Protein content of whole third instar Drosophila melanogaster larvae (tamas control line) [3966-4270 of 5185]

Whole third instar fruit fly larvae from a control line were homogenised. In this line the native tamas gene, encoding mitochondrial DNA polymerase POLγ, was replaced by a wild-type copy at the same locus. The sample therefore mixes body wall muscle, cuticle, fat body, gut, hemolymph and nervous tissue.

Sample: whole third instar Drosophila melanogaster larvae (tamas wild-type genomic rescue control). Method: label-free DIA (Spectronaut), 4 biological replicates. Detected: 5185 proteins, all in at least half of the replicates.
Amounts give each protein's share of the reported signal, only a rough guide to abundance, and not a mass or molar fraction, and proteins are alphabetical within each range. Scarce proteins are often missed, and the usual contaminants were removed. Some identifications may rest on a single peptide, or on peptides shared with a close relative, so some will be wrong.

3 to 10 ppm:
gene_name	accession	protein
aay	Q9VSY6	Phosphoserine phosphatase
Acbp-Ank	Q9VRG6	Acyl-CoA-binding domain-containing protein 6
Ace	P07140	Acetylcholinesterase
AlaRS-m	Q9VRJ1	Alanine--tRNA ligase, mitochondrial
Alg13	Q9VAP1	UDP-N-acetylglucosamine transferase subunit ALG13
alpha-Man-Ib	Q9VAP8	alpha-1,2-Mannosidase
anon-WO0107627.3	Q9VZR5	RE46159p
anon-WO0140519.48	Q9VFN5	10 kDa heat shock protein, mitochondrial
anon-WO0172774.52	Q9VTY5	RH33377p
Arfrp1	Q9W389	ADP-ribosylation factor-related protein 1
Arl6IP1	Q9VES1	ADP-ribosylation factor-like protein 6-interacting protein 1
Arms	A0A0B4LH32	Ankyrin repeat-rich membrane spanning, isoform I
AstC	Q95NV8	Allatostatin C, isoform B
Atg16	B7Z0R7	Autophagy-related 16, isoform F
Atg4a	M9PBM3	Cysteine protease
Axs	O97132	Anoctamin
BcDNA:GH02439	E1JJ60	Uncharacterized protein, isoform M
BcDNA:GH19585	Q7JWR4	GH19585p
BcDNA:LP02725	Q8MS99	GEO09046p1
BcDNA:RE50345	Q9VV70	FI07420p
bigmax	Q9VB47	Bigmax
blo	A0A0B4LEW1	Bloated, isoform E
BomBc2	A1ZB61	Bomanin bicipital 2, isoform A
BP1006	Q6IIA4	Adenosine 5'-monophosphoramidase HINT3
brm	P25439	ATP-dependent helicase brm
brun	Q9VIL0	Protein brunelleschi
BuGZ	A8DZ09	Bub3 interacting GLEBS and zinc finger domain protein, isoform B
caz	Q27294	RNA-binding protein cabeza
Cdk12	Q9VP22	Cyclin-dependent kinase 12
Ced-12	Q9VKB2	Ced-12
CG10214	Q9VCI0	Probable oligoribonuclease
CG10874-RB	E4NKL4	LP11854p
CG11740	Q9VHQ4	RE08932p
CG12167	A0A0B4KF34	Uncharacterized protein, isoform D
cg12493	M9PHF9	Uncharacterized protein, isoform B
CG13013	Q9VXD7	GH04692p
CG14286	Q9VE11	UPF0488 protein CG14286
CG14762-RA	D0Z756	MIP14966p
CG14818	O97420	UPF0184 protein CG14818
CG15216	A8DZ24	Uncharacterized protein, isoform D
CG15655	Q9W2L7	Uncharacterized protein, isoform D
CG16917	Q8IPA7	RE10350p
CG17338	Q8MT77	LD28489p
CG34166-RA	Q8MYT4	RH63170p
CG5100	Q9VPD7	LD41948p
CG6550	Q7K4W1	Threonylcarbamoyladenosine tRNA methylthiotransferase
CG6712	Q9VKB4	Probable ribosome production factor 1
CG7083	Q9VSH9	PHAF1 protein CG7083
CG7601	Q9Y140	Dehydrogenase/reductase SDR family protein 7-like
cg9143	Q6NQY9	ATP-dependent RNA helicase
CNBP	Q8T8R1	CCHC-type zinc finger nucleic acid binding protein
comt	P46461	Vesicle-fusing ATPase 1
Cpes	O77475	Ceramide phosphoethanolamine synthase
Cpr49Ae	Q95RB2	Cuticular protein 49Ae
Cpr65Au	Q9I7Q5	Cuticular protein 65Au, isoform A
Cpsf100	Q9V3D6	Probable cleavage and polyadenylation specificity factor subunit 2
crol	M9PCY3	Crooked legs, isoform G
Csp	Q03751	DnaJ homolog subfamily C member 5 homolog
CT41336	E1JJ89	Uncharacterized protein, isoform B
Ctr9	Q7K0X3	Ctr9, isoform A
CtsL2	Q7K0S6	LD36817p
Cul4	Q5BI50	Cullin-4A
Cyp311a1	Q9VYQ7	Probable cytochrome P450 311a1
Cyp40	Q9VT21	Cyclophilin 40, isoform A
Cyp6a9	Q27594	Cytochrome P450 6a9
Damm	Q7KHI6	Daydream
Dgat2	Q7K1C2	Acyltransferase
Diap2	Q24307	Death-associated inhibitor of apoptosis 2
Dif	P98149	Dorsal-related immunity factor Dif
dind	E2QCZ3	Diamond
Dmel\CG10194	Q9VIV6	GH04973p
Dmel\CG10353	M9PGX9	Anoctamin
Dmel\CG10375	A0AVU6	IP06021p
Dmel\CG11162	Q9VYA2	Fatty acid hydroxylase domain-containing protein
Dmel\CG11414	Q9W149	RING-type E3 ubiquitin transferase
Dmel\CG11964	Q9VHJ7	LD41978p
Dmel\CG12134	A1Z827	WD repeat-containing protein 89
Dmel\CG12301	Q9VUR2	LD31322p
Dmel\CG1246	Q9VZZ0	RE02644p
Dmel\CG12883	Q9VB09	IP04131p
Dmel\CG12934	A1Z8B1	Uncharacterized protein, isoform A
Dmel\CG12945	A0A0B4KFJ0	Uncharacterized protein, isoform C
Dmel\CG12963	A0A0B4K743	Uncharacterized protein, isoform K
Dmel\CG12964	Q29QW0	IP14311p
Dmel\CG13097	Q9VLK1	U3 small nucleolar ribonucleoprotein protein MPP10
Dmel\CG13460	Q9VUK2	Uncharacterized protein
Dmel\CG14957	Q9VZT6	CG14957 protein
Dmel\CG14961	Q9VZQ7	Uncharacterized protein
Dmel\CG15117	A0A0B4LFU6	Beta-glucuronidase
Dmel\CG15387	A8DYT6	Protein C10
Dmel\CG15754	Q9VYC3	Uncharacterized protein
Dmel\CG15890	Q9VY22	FI18259p1
Dmel\CG16727	Q9VDV6	LP02775p
Dmel\CG1677	Q9W3R9	FI03239p
Dmel\CG17327	Q9VG06	peptidyl-tRNA hydrolase
Dmel\CG1737	Q9VZ00	FI19420p1
Dmel\CG17477	Q9VEN0	Peptidase S1 domain-containing protein
Dmel\CG17751	Q9VDV8	Major facilitator superfamily (MFS) profile domain-containing protein
Dmel\CG17776	Q9W513	GEO10196p1
Dmel\CG18179	Q9VT24	RE53819p
Dmel\CG18327	A1Z9L9	Uncharacterized protein, isoform A
Dmel\CG18528	Q9VC87	RE57978p
Dmel\CG18596	Q9VD22	LP02352p
Dmel\CG2540	Q9VYK7	glutathione-specific gamma-glutamylcyclotransferase
Dmel\CG2794	Q9VPR3	Carbohydrate kinase PfkB domain-containing protein
Dmel\CG2841	Q9W4Z1	EG:BACH48C10.5 protein
Dmel\CG30187	A0A0B4K875	Uncharacterized protein, isoform F
Dmel\CG31103	Q9VBV9	Major facilitator superfamily (MFS) profile domain-containing protein
Dmel\CG31436	Q8IMT3	IP12392p
Dmel\CG32147	Q8SZB7	RE07960p
Dmel\CG32248	Q8IRB1	Uncharacterized protein
Dmel\CG32536	Q9VWJ3	LD05272p
Dmel\CG33116	Q9VIU4	FI05338p
Dmel\CG33217	Q8MS38	RE15216p
Dmel\CG3397	Q9VGF1	GH17980p
Dmel\CG3803	Q9W1F5	RE54691p
Dmel\CG4293	M9PGB8	Uncharacterized protein, isoform E
Dmel\CG4806	Q9W124	LD27920p
Dmel\CG4872	Q8SY58	Ketimine reductase mu-crystallin
Dmel\CG5087	M9PEV2	Ubiquitin-protein ligase E3B
Dmel\CG5726	Q7JRH5	RE28271p
Dmel\CG5849	Q9VD87	Aminopeptidase
Dmel\CG6012	Q9VJG8	MIP25013p
Dmel\CG6321	Q9VTD9	LD15494p
Dmel\CG6454	A0A0B4KGY2	Uncharacterized protein, isoform E
Dmel\CG6839	Q9VVU9	DNA/RNA non-specific endonuclease domain-containing protein
Dmel\CG6870	Q9VJC0	GEO08203p1
Dmel\CG6962	Q9VGH0	LD28817p
Dmel\CG7191	Q9VLX6	HL01609p
Dmel\CG7737	A0A0B4LET0	Uncharacterized protein, isoform B
Dmel\CG7800	Q9VHV3	FI02011p
Dmel\CG9586	M9PD03	Coiled-coil domain-containing protein 43
Dnah3	Q9VZ77	Dynein, axonemal, heavy chain 3, isoform D
DNAlig1	Q9W1H4	DNA ligase 1
Dph1	Q9VTM2	2-(3-amino-3-carboxypropyl)histidine synthase subunit 1
drn	Q9VHF4	Doctor no, isoform B
ecd	Q9W032	Protein ecdysoneless
eIF2D	Q9NG60	Eukaryotic translation initiation factor 2D
Eip63F-1	P48593	Calcium-binding protein E63-1
emei	Q9VTF5	Emei
EndoU	Q9VF14	Uridylate-specific endoribonuclease EndoU
EP(2)2054	A1Z9K0	Uncharacterized protein, isoform B
Exo70	Q9VSJ8	Exocyst complex component 7
Exo84	Q7KRZ3	Exocyst complex component 8
FBgn 33734	Q7K4T8	LD23856p
fbl	Q9VPG5	pantothenate kinase
fest	A0A0B4JCT9	Wurstfest, isoform B
Fgop2	Q9VM65	FGFR1 oncogene partner 2 homolog
Fibp	M9PFY4	Fibp, isoform J
Fitm2	Q9VRJ2	Acyl-coenzyme A diphosphatase FITM2
Fntb	Q9VEV7	Protein farnesyltransferase subunit beta
Fpgs	Q9VYL1	
fs(1)h	P13709	Homeotic protein female sterile
Gat	Q8IMC1	Transporter
GatA	Q9VE09	Glutamyl-tRNA(Gln) amidotransferase subunit A, mitochondrial
GluRS-m	Q9VV59	Nondiscriminating glutamyl-tRNA synthetase EARS2, mitochondrial
GNBP2	Q9VVR4	Gram-negative bacteria-binding protein 2
Gns	Q5BIL9	SD21168p
gry	Q8IRE3	Trafficking protein particle complex subunit 11
GstT2	A1Z7X7	Glutathione S transferase T2
Gtpbp1	Q0E931	GTP-binding protein 1
Hacd1	Q9VKD2	Very-long-chain (3R)-3-hydroxyacyl-CoA dehydratase
HDC06631	A1ZA51	Peptidase S1 domain-containing protein
Hsp67Ba	P05812	Heat shock protein 67B1
hth	O46339	Homeobox protein homothorax
HUWE1	Q9VXR3	HECT-type E3 ubiquitin transferase
hyd	P51592	E3 ubiquitin-protein ligase hyd
Jon66Cii	Q9VSJ2	trypsin
Klp61F	P46863	Kinesin-like protein Klp61F
kri	M9PHI7	Uracil phosphoribosyltransferase homolog
l(1)10Bb	O97454	Protein BUD31 homolog
Larp4B	Q9I7T7	La-related protein Larp4B
lin-52	Q9W482	Lin-52, isoform A
Liprin-alpha	M9PC73	Liprin-alpha, isoform C
loj	Q9VRU2	LD30746p
lsn	Q9VD72	Vacuolar-sorting protein SNF8
LysE	P37159	Lysozyme E
M1BP	Q9VHM3	LD30467p
mago	P49028	Protein mago nashi
mbo	Q9GYU8	Nuclear pore complex protein Nup88
Mdr49	Q00449	Multidrug resistance protein homolog 49
MED22	Q9V439	Mediator of RNA polymerase II transcription subunit 22
Membrin	Q9VRL2	Probable Golgi SNAP receptor complex member 2
Mettl1	O77263	tRNA (guanine-N(7)-)-methyltransferase
mio	Q9VQ89	GATOR2 complex protein Mio
Mipep	A1Z6H6	Peptidase M3A/M3B catalytic domain-containing protein
Miro	Q8IMX7	Mitochondrial Rho GTPase
Mlf	Q9NKV0	Myeloid leukemia factor
MME1	Q9VM51	Mitochondrial magnesium exporter 1
Mocs2B	Q9VBX2	Molybdopterin synthase catalytic subunit
Mpp6	Q95PE4	GEO07784p1
MRG15	Q9Y0I1	NuA4 complex subunit EAF3 homolog
mst	O01939	Protein misato
mtgo	B7YZW3	Miles to go, isoform E
Mtr3	Q9VW53	FI01414p
Mtr4	Q9Y134	RNA helicase
Mybbp1A	Q9W5E4	Myb-binding protein 1A
Naa35	Q9W1A2	N-alpha-acetyltransferase 35, NatC auxiliary subunit homolog
nAChRbeta3	Q9VPQ8	Nicotinic acetylcholine receptor beta 3 (Dbeta3) subunit
Nagk	Q9VF86	N-acetyl-D-glucosamine kinase
ND-MNLL	Q9W3N7	NADH dehydrogenase [ubiquinone] 1 beta subcomplex subunit 1
Nha2	Q9VCS7	GH07323p
NKCC	Q9VNC6	Sodium potassium chloride cotransporter, isoform A
Nmnat	Q9VC03	Nicotinamide-nucleotide adenylyltransferase
Noc2	Q9VIF0	Nucleolar complex protein 2
Nox	A0A0B4LFI7	NADPH oxidase, isoform B
nuf	M9ND89	Nuclear fallout, isoform J
Nup153	Q9VXE6	Nuclear pore complex protein Nup153
Nup37	Q9VBU8	Nucleoporin Nup37
Nup54	Q9V6B9	Probable nucleoporin Nup54
Nup58	Q9VDV3	Nuclear pore complex protein Nup58
Oatp33Eb	Q9VK82	Organic anion transporting polypeptide 33Eb
Oatp74D	Q9VVH9	Solute carrier organic anion transporter family member 74D
obe	Q9VF56	Obelus
or	Q9W1E8	Adaptor protein complex AP-3 small chain sigma3
ORE-8	Q7K3Q2	GH20226p
p120ctn	Q7PLI0	P120 catenin
Pak	Q9VI13	Serine/threonine-protein kinase Pak
PAN3	Q95RR8	PAN2-PAN3 deadenylation complex subunit PAN3
PCID2	Q9VTL1	PCI domain-containing protein 2 homolog
pcm	E1JJR3	5'-3' exoribonuclease 1
Pde1c	B7YZV4	Dual specificity calcium/calmodulin-dependent 3',5'-cyclic nucleotide phosphodiesterase 1
Pgant3	Q9Y117	Polypeptide N-acetylgalactosaminyltransferase 3
Pgant4	Q8IA42	N-acetylgalactosaminyltransferase 4
Pgant6	Q6WV16	N-acetylgalactosaminyltransferase 6
PGAP1	Q9W495	GPI inositol-deacylase
PGS1	Q8SYL0	CDP-diacylglycerol--glycerol-3-phosphate 3-phosphatidyltransferase
Phax	A1Z7P3	Phosphorylated adapter RNA export protein
Pi3K92E	P91634	phosphatidylinositol 3-kinase
PIG-T	Q9W3G0	Phosphatidylinositol glycan anchor biosynthesis class T
PKD	A0A0B4KHC3	Serine/threonine-protein kinase
PrBP	Q9VLJ0	Probable cGMP 3',5'-cyclic phosphodiesterase subunit delta
Proc	Q9VLV9	Proctolin
Prp3	Q8MRG6	Precursor RNA processing 3, isoform B
PTPMT1	Q86BN8	Phosphatidylglycerophosphatase and protein-tyrosine phosphatase 1
Pur-alpha	Q95RR6	LD15002p
Pym	P82804	Partner of Y14 and mago
Pyroxd1	Q9VIP2	Pyridine nucleotide-disulfide oxidoreductase domain-containing protein 1
Q9VXA9	Q9VXA9	RE04047p
Rab3GAP1	Q9VQ26	Rab3 GTPase-activating protein catalytic subunit
rdgB	P43125	Protein retinal degeneration B
retm	Q9VMD6	Protein real-time
RfC38	Q9U9Q1	Replication factor C subunit 3
RhoGAP1A	Q29QE1	GH15984p
RhoGAPp190	Q9VX32	Rho GTPase-activating protein 190
ric8a	Q9W358	Chaperone Ric-8
Roc2	Q7JWH5	RING-box protein 2
rogdi	Q9VVE2	Protein rogdi
RpI1	P91875	DNA-directed RNA polymerase I subunit RPA1
Rrp4	Q9W1M9	Exosome complex component RRP4
Rs1	Q7JQN4	RNA helicase
SA1	Q9VM62	LD34181p
Sbf	Q7KSP6	SET domain binding factor, isoform B
SCCRO	Q9VUQ8	DCN1-like protein 1
scramb1	Q8IQD7	Phospholipid scramblase
Sec10	Q9XTM1	Exocyst complex component 5
Sec3	Q9VVG4	Exocyst complex component 1
Sf3b5	Q9VHI4	Splicing factor 3B subunit 5
sip3	Q95SP2	E3 ubiquitin-protein ligase HRD1
SKI3	Q6NNB2	LP07472p
sky	Q9VIH7	GTPase-activating protein skywalker
slpr	Q95UN8	Mitogen-activated protein kinase kinase kinase
SMC3	Q9VXE9	Structural maintenance of chromosomes protein
Smg5	Q9V414	LD36341p
Smyd4-2	Q9VTX2	RE32936p
Smyd4-3	A1Z8L3	SET and MYND domain containing, class 4, member 3
snRNP-U1-70K	P17133	U1 small nuclear ribonucleoprotein 70 kDa
Snx21	M9PBU4	Sorting nexin 21, isoform B
spag	Q9V3E9	RNA polymerase II-associated protein 3
SPH161	Q9VXC5	trypsin
SPH208	Q8IP30	Peptidase S1 domain-containing protein
sphe	Q9VXC8	trypsin
Spn42De	A0A0B4K6Q4	Serpin 42De, isoform B
Srrm1	Q9VU43	Serine/arginine repetitive matrix protein 1
sud1	Q9I7H9	Prolyl 3-hydroxylase sudestada1
Sxl	P19339	Protein sex-lethal
Sym	Q8MSU4	Symplekin
Tango4	Q9VYQ9	Pleiotropic regulator 1
Targ2	Q86BG8	Terminal ADP-ribose protein glycohydrolase 2, isoform C
Tbc1d15-17	Q9VPL5	TBC1 domain family member 15
Tdc1	A1Z6N2	FI02861p
TfIIFalpha	Q05913	General transcription factor IIF subunit 1
TfIIFbeta	P41900	General transcription factor IIF subunit 2
thoc5	Q9W1F4	THO complex subunit 5
Tmem126	Q9VLM7	Transmembrane protein 126
Tmem186	Q059A4	Transmembrane protein 186
Tpr2	Q9V3W1	Tetratricopeptide repeat protein 2
Triap1	A1ZAX2	TP53-regulated inhibitor of apoptosis 1
Ts	O76511	Thymidylate synthase
Tsf3	A1ZAC0	Transferrin
Tsp42Ei	Q7JZW3	Tetraspanin
TwdlS	Q9VBD3	RT12701p1
U4-U6-60K	Q9VVI0	SD09427p
udt	Q9VCI4	LD32918p
Ufsp1	Q4V6M7	Probable Ufm1-specific protease 1
Ugt35C1	Q9VGT8	UDP-glucuronosyltransferase
Uqcc1	Q9VRZ7	Ubiquinol-cytochrome c reductase complex assembly factor 1
Vdup1	Q0E8K8	FI21816p1
Vps15	A0A0B4KGX5	Vacuolar protein sorting 15, isoform C
Vps24	Q9VN02	GH14561p
woc	A0A0B4KHZ0	Without children, isoform E
yellow-e2	Q9VFV2	Yellow-e2
Zip102B	Q9V4C6	Zinc/iron regulated transporter-related protein 102B, isoform E
Zip71B	A4IJ72	IP18018p
Zw10	Q9W4X9	Centromere/kinetochore protein zw10